# Mus musculus Smtnl2 (Smoothelin-like protein 2) [Q8CI12]

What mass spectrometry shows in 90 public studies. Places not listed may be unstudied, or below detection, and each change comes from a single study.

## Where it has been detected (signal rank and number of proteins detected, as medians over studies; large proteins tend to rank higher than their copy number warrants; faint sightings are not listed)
- tendon: rank 360 of 3600 (1 study)
- gastrocnemius muscle: rank 370 of 2700 (7 studies, 260 to 620)
- rectus femoris muscle: rank 430 of 2700 (1 study)
- triceps brachii muscle: rank 390 of 2000 (1 study)
- plantaris muscle: rank 150 of 300 (1 study)
- skeletal muscle: rank 580 of 3000 (18 studies, middle half 470 to 720)
- quadriceps muscle: rank 600 of 3100 (3 studies, 560 to 1200)
- muscle: rank 540 of 2200 (2 studies, 370 to 710)
- extensor digitorum longus muscle: rank 700 of 3400 (2 studies, 620 to 780)
- tibialis anterior muscle: rank 580 of 1900 (4 studies, 480 to 650)
- muscle-tendon junction: rank 1100 of 3400 (1 study)
- flexor digitorum brevis muscle: rank 780 of 1700 (1 study)
- soleus muscle: rank 1300 of 4200 (7 studies, 980 to 1900)
- cardiac outflow tract: rank 1600 of 6200 (1 study)
- CGR8 cells: rank 2000 of 6000 (1 study)
- pancreatic epithelial cells: rank 1900 of 5400 (1 study)
- embryonic stem cells: rank 2400 of 5700 (15 studies, middle half 1600 to 3300)
- left atrium: rank 2400 of 5500 (1 study)
- gastruloids: rank 2400 of 5000 (1 study)
- posterior presomitic mesoderm: rank 3100 of 7400 (1 study)
- right atrium: rank 2700 of 5500 (1 study)
- heart: rank 2900 of 5900 (4 studies, 1600 to 3300)
- lung: rank 3200 of 6800 (10 studies, middle half 2600 to 3800)
- diaphragm: rank 3100 of 6100 (1 study)
- AML12 cells: rank 2700 of 4100 (1 study)
- right ventricle: rank 3000 of 5100 (1 study)
- left ventricle: rank 3100 of 4900 (1 study)
- pancreatic cancer organoids: rank 3300 of 5100 (1 study)
- pluripotent stem cells: rank 4100 of 7000 (1 study)
- sciatic nerve: rank 4200 of 6800 (2 studies, 3500 to 4800)
- ovary: rank 4800 of 7900 (1 study)

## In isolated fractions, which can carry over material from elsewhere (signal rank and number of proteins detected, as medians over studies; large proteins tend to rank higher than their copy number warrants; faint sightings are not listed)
- triceps brachii muscle, soluble fraction: rank 85 of 720 (1 study)
- skeletal muscle, insoluble fraction: rank 200 of 1800 (1 study)
- gastrocnemius muscle, soluble fraction: rank 480 of 4300 (1 study)
- skeletal muscle, soluble fraction: rank 500 of 3100 (1 study)
- stem cells, chromatin: rank 1100 of 4300 (1 study)

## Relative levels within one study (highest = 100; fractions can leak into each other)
- left atrium 100, right atrium 63, right ventricle 43, left ventricle 37
- skeletal muscle 100, lung 5, bone marrow 4, heart 3
- posterior presomitic mesoderm 100, anterior presomitic mesoderm 19, somites 13

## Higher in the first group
- 2i + LIF medium vs serum + LIF medium, in 46C mouse embryonic stem cells: 2.2-fold (n=2)
- ischemia-reperfusion injury vs sham, both on methionine-deprived diet, in kidney of male mice: 1.6-fold (n=3)
- CDAHFD vs regular chow, in liver of mice: quantified only in CDAHFD (n=6)
- hypoxia vs normoxia, wild type, in murine T cells: 1.6-fold (n=4)

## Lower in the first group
- 24 h of epiblast-like cell induction vs untreated, in mouse embryonic stem cells (E14TG2a) differentiated towards epiblast-like cells: 3.4-fold (n=4)
- 48 h of epiblast-like cell induction vs untreated, in mouse embryonic stem cells (E14TG2a) differentiated towards epiblast-like cells: 9.6-fold (n=4)
- serum/LIF steady state vs 2iL ground state, in mouse E14Tg2a embryonic stem cells: 9.5-fold (n=3)
- epiblast-like stem cells (72 h) vs 2iL ground state, in mouse E14Tg2a embryonic stem cells: 8.6-fold (n=3)
- 2iL to serum/LIF for 1 day vs 2iL, in mouse E14Tg2a embryonic stem cells: 3.6-fold (n=3)
- 2iL to serum/LIF for 3 days vs 2iL, in mouse E14Tg2a embryonic stem cells: 8.7-fold (n=3); this study has 4 more such comparisons
- NOD vs B6 strain background, in mouse embryonic stem cell lines cultured in 2i medium without feeders: 1.5-fold (n=9)
- epiblast-like cells (48 h differentiation) vs naive embryonic stem cells, both wild type, in epiblast-like cells differentiated for 48 h from mouse J1 embryonic stem cells vs naive mouse J1 embryonic stem cells cultured in 2i/LIF: 6.7-fold (n=3)
- muscle-specific Taz knockout vs wild type, both on high-fat control diet, in gastrocnemius muscle of adult male mice: 1.5-fold (n=5)
- COX10 knockout vs wild type, in gastrocnemius muscle of adult male mice: 4.4-fold (n=3)
- 48 h vs 0 h, in mouse embryonic stem cell-derived gastruloids: 2-fold (n=3)
- 72 h vs 0 h, in mouse embryonic stem cell-derived gastruloids: 6.1-fold (n=3)
- 96 h vs 0 h, in mouse embryonic stem cell-derived gastruloids: 3.1-fold (n=3)
- 120 h vs 0 h, in mouse embryonic stem cell-derived gastruloids: 1.6-fold (n=3)
- 4 weeks vs 1 week of age, in kidney of C57BL/6J mice: 4.8-fold (n=10)
- p300/CBP double knockout (day 3) vs wild type, in tibialis anterior skeletal muscle of adult mice: 1.4-fold (n=3)
- p300/CBP double knockout (day 5) vs wild type, in tibialis anterior skeletal muscle of adult mice: 2.3-fold (n=3)

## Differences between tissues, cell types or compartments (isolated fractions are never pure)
- BFP-positive vs reporter-negative cells, in FACS-sorted cells from mouse embryonic stem cell-derived gastruloids: 3.3-fold higher (n=3)
- left atrium vs left ventricle, in heart tissue of mice: 2.5-fold higher (n=3)
- lung vs liver, ZT7, in Mus musculus nuclear extract: quantified only in Lung ZT7 (n=3)
- posterior PSM vs anterior PSM, in Mus musculus: 5-fold higher (n=3)

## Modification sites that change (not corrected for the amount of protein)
- S118 phosphorylation (Q8CI12): compound 258 (30 min) vs vehicle (30 min), in muscle bundles of mice: 4.2-fold higher (n=5)
- S131 phosphorylation (UID53075): 1 Gy X-rays vs unirradiated, 5 min after irradiation, in mouse IB10 embryonic stem cells: 3.1-fold lower (n=6)
- S131 phosphorylation (UID53075): 0.1 Gy X-rays vs unirradiated, 24 h after irradiation, in mouse IB10 embryonic stem cells: 2.6-fold lower (n=6)
- S146 phosphorylation (Q8CI12): compound 258 (2 h) vs vehicle (2 h), in muscle bundles of mice: 7.5-fold higher (n=5)
- S146 phosphorylation (Q8CI12): compound 258 (30 min) vs vehicle (30 min), in muscle bundles of mice: 8.9-fold higher (n=5)
- S213 phosphorylation (Q8CI12): 72 h of epiblast-like cell induction vs untreated, in mouse embryonic stem cells (E14TG2a) differentiated towards epiblast-like cells: quantified only in 0 min (n=4)
- S213 phosphorylation (Q8CI12): 4OHT induction of cRAF-ErT2 (2 h) vs non-induced, both with DMSO, in Erk1-knockout, Erk2-null mouse embryonic stem cells expressing analogue-sensitive Erk2 Q103A and inducible cRAF-ErT2: 2.1-fold lower (n=3)
- S213 phosphorylation (Q8CI12): 1-NM-PP1 vs DMSO pretreatment, both with 4OHT induction, in Erk1-knockout, Erk2-null mouse embryonic stem cells expressing analogue-sensitive Erk2 Q103A and inducible cRAF-ErT2: 2-fold higher (n=3)
- S226 phosphorylation (Q8CI12): 72 h of epiblast-like cell induction vs untreated, in mouse embryonic stem cells (E14TG2a) differentiated towards epiblast-like cells: quantified only in 0 min (n=4)
- S237 phosphorylation (Q8CI12): 72 h of epiblast-like cell induction vs untreated, in mouse embryonic stem cells (E14TG2a) differentiated towards epiblast-like cells: 11-fold lower (n=4)
- S248 phosphorylation (Q8CI12): 24 h of epiblast-like cell induction vs untreated, in mouse embryonic stem cells (E14TG2a) differentiated towards epiblast-like cells: 3.2-fold lower (n=4)
- S248 phosphorylation (Q8CI12): 72 h of epiblast-like cell induction vs untreated, in mouse embryonic stem cells (E14TG2a) differentiated towards epiblast-like cells: quantified only in 0 min (n=4)
- S250 phosphorylation (UID53082): 1 Gy X-rays vs unirradiated, 5 min after irradiation, in mouse IB10 embryonic stem cells: 1.7-fold lower (n=6)
- S250 phosphorylation (UID53082): 0.1 Gy X-rays vs unirradiated, 0.5 h after irradiation, in mouse IB10 embryonic stem cells: 3.7-fold higher (n=6)
- S250 phosphorylation (Q8CI12): ErbB2 knock-in with ERRα knockout vs wild type, in hearts of 15-week-old male FVB mice: 2.8-fold higher (n=5)
- S299 phosphorylation (Q8CI12): 4OHT induction of cRAF-ErT2 (2 h) vs non-induced, both with DMSO, in Erk1-knockout, Erk2-null mouse embryonic stem cells expressing analogue-sensitive Erk2 Q103A and inducible cRAF-ErT2: 1.6-fold higher (n=3)
- S339 phosphorylation (Q8CI12): 72 h of epiblast-like cell induction vs untreated, in mouse embryonic stem cells (E14TG2a) differentiated towards epiblast-like cells: 33-fold lower (n=4)
- S339 phosphorylation (Q8CI12): compound 258 (30 min) vs vehicle (30 min), in muscle bundles of mice: 1.8-fold higher (n=5)
- S98 phosphorylation (Q8CI12): 24 h of epiblast-like cell induction vs untreated, in mouse embryonic stem cells (E14TG2a) differentiated towards epiblast-like cells: 6.6-fold lower (n=4)
- S98 phosphorylation (Q8CI12): 72 h of epiblast-like cell induction vs untreated, in mouse embryonic stem cells (E14TG2a) differentiated towards epiblast-like cells: 83-fold lower (n=4)
- S98 phosphorylation (Q8CI12): ErbB2 knock-in with ERRα knockout vs wild type, in hearts of 15-week-old male FVB mice: 4.2-fold higher (n=5)
- T270 phosphorylation (UID139575): 0.1 Gy X-rays vs unirradiated, 0.5 h after irradiation, in mouse IB10 embryonic stem cells: 1.6-fold higher (n=6)
- T96 phosphorylation (Q8CI12): 24 h of epiblast-like cell induction vs untreated, in mouse embryonic stem cells (E14TG2a) differentiated towards epiblast-like cells: 6.7-fold lower (n=4)
- T96 phosphorylation (Q8CI12): 72 h of epiblast-like cell induction vs untreated, in mouse embryonic stem cells (E14TG2a) differentiated towards epiblast-like cells: 80-fold lower (n=4)
- T96 phosphorylation (Q8CI12): ErbB2 knock-in with ERRα knockout vs wild type, in hearts of 15-week-old male FVB mice: 3.6-fold higher (n=5)